# Saccharomyces cerevisiae YDR248C, Probable gluconokinase

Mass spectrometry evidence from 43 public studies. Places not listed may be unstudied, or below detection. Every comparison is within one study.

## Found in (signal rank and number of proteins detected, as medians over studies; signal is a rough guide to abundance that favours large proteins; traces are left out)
  cultured cells [no. 2000 of 3700 (40 studies, middle half 1500 to 2300)]

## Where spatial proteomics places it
  cytosol [yeast cells]

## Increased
  tunicamycin (4 h) vs untreated — wild-type Saccharomyces cerevisiae cells grown in SCD medium — 1.6-fold (n=4)
  nitrogen limitation (C/N 50) vs carbon limitation — Saccharomyces cerevisiae chemostat cultures at dilution rate 0.2 per hour — 1.8-fold (n=2)
  nitrogen limitation (C/N 115) vs carbon limitation — Saccharomyces cerevisiae chemostat cultures at dilution rate 0.2 per hour — 2.1-fold (n=2)
  37 °C for 60 min vs 25 °C, Hsf1-depleted Msn2/4-deleted cells — Saccharomyces cerevisiae cells — 2.7-fold (n=3)
  desiccated and rehydrated soluble fraction vs total lysate — clarified lysate of Saccharomyces cerevisiae BY4742 cells from log-phase culture — 1.9-fold (n=3)

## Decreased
  two-compartment scale-down system with glucose gradients vs single well-mixed chemostat — glucose-limited chemostat cultures of Saccharomyces cerevisiae CEN.PK113-7D — 2.2-fold (n=18)
  oleate vs glucose as carbon source — whole cells of Saccharomyces cerevisiae strain BY4741 — 1.7-fold (n=4)